# PIP1-2 – Probable aquaporin PIP1-2 in Oryza sativa

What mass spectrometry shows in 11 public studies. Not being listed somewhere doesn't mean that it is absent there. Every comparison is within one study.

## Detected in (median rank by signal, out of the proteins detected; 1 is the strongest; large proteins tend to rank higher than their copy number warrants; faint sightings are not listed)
- leaf (Oryza sativa with Magnaporthe oryzae); rank 59 of 2300 (1 study)
- shoot; rank 110 of 4300 (1 study)
- shoot (Oryza sativa with Rhizoctonia solani); rank 120 of 4300 (1 study)
- seedling; rank 340 of 4200 (1 study)
- leaf; rank 490 of 4500 (8 studies, middle half 200 to 950)
- seed; rank 1200 of 6000 (1 study)
- anther; rank 1000 of 1700 (1 study)

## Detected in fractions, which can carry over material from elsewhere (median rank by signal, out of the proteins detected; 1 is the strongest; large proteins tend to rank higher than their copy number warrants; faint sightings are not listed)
- shoot, extracellular vesicles; rank 7 of 3900 (1 study)
- shoot, extracellular vesicles (Oryza sativa with Rhizoctonia solani); rank 15 of 3300 (1 study)

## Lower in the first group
- leaves of greenhouse-grown Oryza sativa cv. Nipponbare plants; Schizotetranychus oryzae infestation vs control: 3.7x (n=3)

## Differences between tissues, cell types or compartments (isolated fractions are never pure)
- Oryza sativa; seed vs leaf: 6.6x lower (n=3)